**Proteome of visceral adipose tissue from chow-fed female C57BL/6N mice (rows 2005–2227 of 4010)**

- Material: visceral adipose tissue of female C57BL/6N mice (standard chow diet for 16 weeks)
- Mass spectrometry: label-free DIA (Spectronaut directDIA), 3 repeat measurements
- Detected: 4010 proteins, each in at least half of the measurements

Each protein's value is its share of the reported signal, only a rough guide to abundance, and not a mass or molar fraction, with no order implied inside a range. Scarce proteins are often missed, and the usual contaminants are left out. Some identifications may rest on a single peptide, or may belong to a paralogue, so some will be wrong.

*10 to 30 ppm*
- Abcd2 – ATP-binding cassette sub-family D member 2 [Q61285]
- Abcd3 – ATP-binding cassette sub-family D member 3 [P55096]
- Abhd10 – Palmitoyl-protein thioesterase ABHD10, mitochondrial [Q6PE15]
- Abi1 – Abl interactor 1 [Q8CBW3]
- Acad11 – Acyl-CoA dehydrogenase family member 11 [Q80XL6]
- Ada – Adenosine deaminase [P03958]
- Adam10 – Disintegrin and metalloproteinase domain-containing protein 10 [O35598]
- Adrb3 – Beta-3 adrenergic receptor [P25962]
- Agpat2 – 1-acyl-sn-glycerol-3-phosphate acyltransferase beta [Q8K3K7]
- Aifm2 – Ferroptosis suppressor protein 1 [Q8BUE4]
- Alg2 – Alpha-1,3/1,6-mannosyltransferase ALG2 [Q9DBE8]
- Ank1 – Ankyrin-1 [Q02357]
- Anks1a – Ankyrin repeat and SAM domain-containing protein 1A [P59672]
- Aox1 – Aldehyde oxidase 1 [O54754]
- Ap2s1 – AP-2 complex subunit sigma [P62743]
- Arfgap1 – ADP-ribosylation factor GTPase-activating protein 1 [Q9EPJ9]
- Arhgef1 – Rho guanine nucleotide exchange factor 1 [Q61210]
- Arih1 – E3 ubiquitin-protein ligase ARIH1 [Q9Z1K5]
- Arl8b – ADP-ribosylation factor-like protein 8B [Q9CQW2]
- Arpc2 – Actin-related protein 2/3 complex subunit 2 [Q9CVB6]
- Asl – Argininosuccinate lyase [Q91YI0]
- Asph – Aspartyl/asparaginyl beta-hydroxylase [Q8BSY0]
- Atp5pf – ATP synthase peripheral stalk subunit F6, mitochondrial [P97450]
- Atxn2l – Ataxin-2-like protein [Q7TQH0]
- Bcl2l13 – Bcl-2-like protein 13 [P59017]
- Bloc1s5 – Biogenesis of lysosome-related organelles complex 1 subunit 5 [Q8R015]
- Brca2 – Breast cancer type 2 susceptibility protein homolog [P97929]
- Bzw1 – eIF5-mimic protein 2 [Q9CQC6]
- Camk1 – Calcium/calmodulin-dependent protein kinase type 1 [Q91YS8]
- Casp1 – Caspase-1 [P29452]
- Cd1d1 – Antigen-presenting glycoprotein CD1d1 [P11609]
- Cd200 – OX-2 membrane glycoprotein [O54901]
- Cd93 – Complement component C1q receptor [O89103]
- Cdc42bpb – Serine/threonine-protein kinase MRCK beta [Q7TT50]
- Chkb – Choline/ethanolamine kinase [O55229]
- Chmp1b1 – Charged multivesicular body protein 1B1 [Q99LU0]
- Ckmt2 – Creatine kinase S-type, mitochondrial [Q6P8J7]
- Clip2 – CAP-Gly domain-containing linker protein 2 [Q9Z0H8]
- Cmc2 – COX assembly mitochondrial protein 2 homolog [Q8K199]
- Commd3 – COMM domain-containing protein 3 [Q63829]
- Ctse – Cathepsin E [P70269]
- Ddx19a – ATP-dependent RNA helicase DDX19A [Q61655]
- Deptor – DEP domain-containing mTOR-interacting protein [Q570Y9]
- Dnaja4 – DnaJ homolog subfamily A member 4 [Q9JMC3]
- Dnajb4 – DnaJ homolog subfamily B member 4 [Q9D832]
- Dnm1l – Dynamin-1-like protein [Q8K1M6]
- Dtymk – Thymidylate kinase [P97930]
- Dync1li1 – Cytoplasmic dynein 1 light intermediate chain 1 [Q8R1Q8]
- Dynlrb1 – Dynein light chain roadblock-type 1 [P62627]
- Eef2k – Eukaryotic elongation factor 2 kinase [O08796]
- Ehd4 – EH domain-containing protein 4 [Q9EQP2]
- Eif1ax – Eukaryotic translation initiation factor 1A, X-chromosomal [Q8BMJ3]
- Eif4g1 – Eukaryotic translation initiation factor 4 gamma 1 [Q6NZJ6]
- Entpd1 – Ectonucleoside triphosphate diphosphohydrolase 1 [P55772]
- Epb41l1 – Band 4.1-like protein 1 [Q9Z2H5]
- Erap1 – Endoplasmic reticulum aminopeptidase 1 [Q9EQH2]
- Ermp1 – Endoplasmic reticulum metallopeptidase 1 [Q3UVK0]
- Esam – Endothelial cell-selective adhesion molecule [Q925F2]
- Fam162a – Protein FAM162A [Q9D6U8]
- Fcgrt – IgG receptor FcRn large subunit p51 [Q61559]
- Fip1l1 – Pre-mRNA 3'-end-processing factor FIP1 [Q9D824]
- Fkbp10 – Peptidyl-prolyl cis-trans isomerase FKBP10 [Q61576]
- Fmo1 – Flavin-containing monooxygenase 1 [P50285]
- Fmr1 – Fragile X messenger ribonucleoprotein 1 [P35922]
- Frg1 – Protein FRG1 [P97376]
- Fxr1 – RNA-binding protein FXR1 [Q61584]
- Gart – Trifunctional purine biosynthetic protein adenosine-3 [Q64737]
- Gatad2b – Transcriptional repressor p66-beta [Q8VHR5]
- Git2 – ARF GTPase-activating protein GIT2 [Q9JLQ2]
- Glrx – Glutaredoxin-1 [Q9QUH0]
- Golga3 – Golgin subfamily A member 3 [P55937]
- Gorasp2 – Golgi reassembly-stacking protein 2 [Q99JX3]
- Gpkow – G-patch domain and KOW motifs-containing protein [Q56A08]
- Hcfc1 – Host cell factor 1 [Q61191]
- Iba57 – Iron-sulfur cluster assembly factor IBA57, mitochondrial [Q8CAK1]
- Ifi35 – Interferon-induced 35 kDa protein homolog [Q9D8C4]
- Igfals – Insulin-like growth factor-binding protein complex acid labile subunit [P70389]
- Igkv12-41 – Immunoglobulin kappa chain variable 12-41 [P01635]
- Igsf8 – Immunoglobulin superfamily member 8 [Q8R366]
- Inmt – Indolethylamine N-methyltransferase [P40936]
- Itgam – Integrin alpha-M [P05555]
- Itgav – Integrin alpha-V [P43406]
- Itih3 – Inter-alpha-trypsin inhibitor heavy chain H3 [Q61704]
- Klhdc7a – Kelch domain-containing protein 7A [A2APT9]
- Klhl41 – Kelch-like protein 41 [A2AUC9]
- Limch1 – LIM and calponin homology domains-containing protein 1 [Q3UH68]
- Lnpep – Leucyl-cystinyl aminopeptidase [Q8C129]
- Loxl1 – Lysyl oxidase homolog 1 [P97873]
- Lrrc47 – Leucine-rich repeat-containing protein 47 [Q505F5]
- Lypla2 – Acyl-protein thioesterase 2 [Q9WTL7]
- Lyz2 – Lysozyme C-2 [P08905]
- Lztfl1 – Leucine zipper transcription factor-like protein 1 [Q9JHQ5]
- Maoa – Amine oxidase [flavin-containing] A [Q64133]
- Map1a – Microtubule-associated protein 1A [Q9QYR6]
- Map1b – Microtubule-associated protein 1B [P14873]
- Map7d1 – MAP7 domain-containing protein 1 [A2AJI0]
- Mcts1 – Malignant T-cell-amplified sequence 1 [Q9DB27]
- Mecp2 – Methyl-CpG-binding protein 2 [Q9Z2D6]
- Mfap1a – Microfibrillar-associated protein 1A [C0HKD8]
- Mix23 – Protein MIX23 [Q8R3Q6]
- Mmp2 – 72 kDa type IV collagenase [P33434]
- Mpz – Myelin protein P0 [P27573]
- Mrpl12 – Large ribosomal subunit protein bL12m [Q9DB15]
- Msi2 – RNA-binding protein Musashi homolog 2 [Q920Q6]
- Mtatp8 – ATP synthase F(0) complex subunit 8 [P03930]
- Mtr – Methionine synthase [A6H5Y3]
- Myef2 – Myelin expression factor 2 [Q8C854]
- Myoz1 – Myozenin-1 [Q9JK37]
- Naalad2 – N-acetylated-alpha-linked acidic dipeptidase 2 [Q9CZR2]
- Ndufa5 – NADH dehydrogenase [ubiquinone] 1 alpha subcomplex subunit 5 [Q9CPP6]
- Ndufa9 – NADH dehydrogenase [ubiquinone] 1 alpha subcomplex subunit 9, mitochondrial [Q9DC69]
- Ndufb4 – NADH dehydrogenase [ubiquinone] 1 beta subcomplex subunit 4 [Q9CQC7]
- Ndufb5 – NADH dehydrogenase [ubiquinone] 1 beta subcomplex subunit 5, mitochondrial [Q9CQH3]
- Ndufb6 – NADH dehydrogenase [ubiquinone] 1 beta subcomplex subunit 6 [Q3UIU2]
- Nfkb1 – Nuclear factor NF-kappa-B p105 subunit [P25799]
- Nhlrc2 – NHL repeat-containing protein 2 [Q8BZW8]
- Nipsnap2 – Protein NipSnap homolog 2 [O55126]
- Nipsnap3b – Protein NipSnap homolog 3B [Q9CQE1]
- Nmnat3 – Nicotinamide/nicotinic acid mononucleotide adenylyltransferase 3 [Q99JR6]
- Npepl1 – Probable aminopeptidase NPEPL1 [Q6NSR8]
- Ntan1 – Protein N-terminal asparagine amidohydrolase [Q64311]
- Nudt16 – U8 snoRNA-decapping enzyme [Q6P3D0]
- Numa1 – Nuclear mitotic apparatus protein 1 [E9Q7G0]
- Nup98 – Nuclear pore complex protein Nup98-Nup96 [Q6PFD9]
- Os9 – Protein OS-9 [Q8K2C7]
- Otc – Ornithine transcarbamylase, mitochondrial [P11725]
- P01636 – Ig kappa chain V-V region MOPC 149
- Paics – Bifunctional phosphoribosylaminoimidazole carboxylase/phosphoribosylaminoimidazole succinocarboxamide synthetase [Q9DCL9]
- Parp3 – Protein mono-ADP-ribosyltransferase PARP3 [Q3ULW8]
- Pcolce – Procollagen C-endopeptidase enhancer 1 [Q61398]
- Pdcd5 – Programmed cell death protein 5 [P56812]
- Pdcl – Phosducin-like protein [Q9DBX2]
- Pecam1 – Platelet endothelial cell adhesion molecule [Q08481]
- Pfkl – ATP-dependent 6-phosphofructokinase, liver type [P12382]
- Pfkm – ATP-dependent 6-phosphofructokinase, muscle type [P47857]
- Phb2 – Prohibitin-2 [O35129]
- Picalm – Phosphatidylinositol-binding clathrin assembly protein [Q7M6Y3]
- Pitpnb – Phosphatidylinositol transfer protein beta isoform [P53811]
- Pitrm1 – Presequence protease, mitochondrial [Q8K411]
- Ppm1f – Protein phosphatase 1F [Q8CGA0]
- Ppm1g – Protein phosphatase 1G [Q61074]
- Ppp2r5a – Serine/threonine-protein phosphatase 2A 56 kDa regulatory subunit alpha isoform [Q6PD03]
- Psma2 – Proteasome subunit alpha type-2 [P49722]
- Psma7 – Proteasome subunit alpha type-7 [Q9Z2U0]
- Psmd1 – 26S proteasome non-ATPase regulatory subunit 1 [Q3TXS7]
- Psmd10 – 26S proteasome non-ATPase regulatory subunit 10 [Q9Z2X2]
- Psme2 – Proteasome activator complex subunit 2 [P97372]
- Ptpn6 – Tyrosine-protein phosphatase non-receptor type 6 [P29351]
- Rab11fip5 – Rab11 family-interacting protein 5 [Q8R361]
- Rab2a – Ras-related protein Rab-2A [P53994]
- Rab34 – Ras-related protein Rab-34 [Q64008]
- Rab5b – Ras-related protein Rab-5B [P61021]
- Rab9a – Ras-related protein Rab-9A [Q9R0M6]
- Ralb – Ras-related protein Ral-B [Q9JIW9]
- Rap1gds1 – Rap1 GTPase-GDP dissociation stimulator 1 [E9Q912]
- Rbm12 – RNA-binding protein 12 [Q8R4X3]
- Rcc1 – Regulator of chromosome condensation [Q8VE37]
- Rcc2 – Protein RCC2 [Q8BK67]
- Rfk – Riboflavin kinase [Q8CFV9]
- Rflnb – Refilin-B [Q5SVD0]
- Rpl21 – Large ribosomal subunit protein eL21 [O09167]
- Rpl34 – Large ribosomal subunit protein eL34 [Q9D1R9]
- Sae1 – SUMO-activating enzyme subunit 1 [Q9R1T2]
- Safb2 – Scaffold attachment factor B2 [Q80YR5]
- Scaf8 – SR-related and CTD-associated factor 8 [Q6DID3]
- Scrib – Protein scribble homolog [Q80U72]
- Scrn3 – Secernin-3 [Q3TMH2]
- Selenoo – Protein adenylyltransferase SelO, mitochondrial [Q9DBC0]
- Serf2 – Small EDRK-rich factor 2 [P84102]
- Sf3a1 – Splicing factor 3A subunit 1 [Q8K4Z5]
- Sf3a3 – Splicing factor 3A subunit 3 [Q9D554]
- Sfxn1 – Sideroflexin-1 [Q99JR1]
- Skt – Sickle tail protein [A2AQ25]
- Slc25a12 – Electrogenic aspartate/glutamate antiporter SLC25A12, mitochondrial [Q8BH59]
- Slk – STE20-like serine/threonine-protein kinase [O54988]
- Smc1a – Structural maintenance of chromosomes protein 1A [Q9CU62]
- Snapin – SNARE-associated protein Snapin [Q9Z266]
- Snrnp40 – U5 small nuclear ribonucleoprotein 40 kDa protein [Q6PE01]
- Snw1 – SNW domain-containing protein 1 [Q9CSN1]
- Snx27 – Sorting nexin-27 [Q3UHD6]
- Snx7 – Sorting nexin-7 [Q9CY18]
- Son – Protein SON [Q9QX47]
- Spcs2 – Signal peptidase complex subunit 2 [Q9CYN2]
- Sqstm1 – Sequestosome-1 [Q64337]
- Srrm1 – Serine/arginine repetitive matrix protein 1 [Q52KI8]
- Ssrp1 – FACT complex subunit SSRP1 [Q08943]
- Stat1 – Signal transducer and activator of transcription 1 [P42225]
- Stk24 – Serine/threonine-protein kinase 24 [Q99KH8]
- Stt3a – Dolichyl-diphosphooligosaccharide--protein glycosyltransferase subunit STT3A [P46978]
- Stxbp6 – Syntaxin-binding protein 6 [Q8R3T5]
- Sult1a1 – Sulfotransferase 1A1 [P52840]
- Tacc1 – Transforming acidic coiled-coil-containing protein 1 [Q6Y685]
- Taok3 – Serine/threonine-protein kinase TAO3 [Q8BYC6]
- Tbc1d17 – TBC1 domain family member 17 [Q8BYH7]
- Tbl1x – F-box-like/WD repeat-containing protein TBL1X [Q9QXE7]
- Tes – Testin [P47226]
- Tgfbr3 – Transforming growth factor beta receptor type 3 [O88393]
- Thoc3 – THO complex subunit 3 [Q8VE80]
- Thy1 – Thy-1 membrane glycoprotein [P01831]
- Thyn1 – Thymocyte nuclear protein 1 [Q91YJ3]
- Tkfc – Triokinase/FMN cyclase [Q8VC30]
- Tm9sf4 – Transmembrane 9 superfamily member 4 [Q8BH24]
- Tor1aip1 – Torsin-1A-interacting protein 1 [Q921T2]
- Tpt1 – Translationally-controlled tumor protein [P63028]
- Tra2a – Transformer-2 protein homolog alpha [Q6PFR5]
- Trappc12 – Trafficking protein particle complex subunit 12 [Q8K2L8]
- Trmt112 – Multifunctional methyltransferase subunit TRM112-like protein [Q9DCG9]
- Txndc9 – Thioredoxin domain-containing protein 9 [Q9CQ79]
- Uba5 – Ubiquitin-like modifier-activating enzyme 5 [Q8VE47]
- Ube2j1 – Ubiquitin-conjugating enzyme E2 J1 [Q9JJZ4]
- Ube3a – Ubiquitin-protein ligase E3A [O08759]
- Usp47 – Ubiquitin carboxyl-terminal hydrolase 47 [Q8BY87]
- Vac14 – Protein VAC14 homolog [Q80WQ2]
- Vamp2 – Vesicle-associated membrane protein 2 [P63044]
- Vars1 – Valine--tRNA ligase [Q9Z1Q9]
- Vps13c – Intermembrane lipid transfer protein VPS13C [Q8BX70]
- Vps4a – Vacuolar protein sorting-associated protein 4A [Q8VEJ9]
- Wbp11 – WW domain-binding protein 11 [Q923D5]
- Wipi1 – WD repeat domain phosphoinositide-interacting protein 1 [Q8R3E3]
- Wnk1 – Serine/threonine-protein kinase WNK1 [P83741]
- Xpnpep1 – Xaa-Pro aminopeptidase 1 [Q6P1B1]
- Zc3hav1 – Zinc finger CCCH-type antiviral protein 1 [Q3UPF5]
- Zdhhc5 – Palmitoyltransferase ZDHHC5 [Q8VDZ4]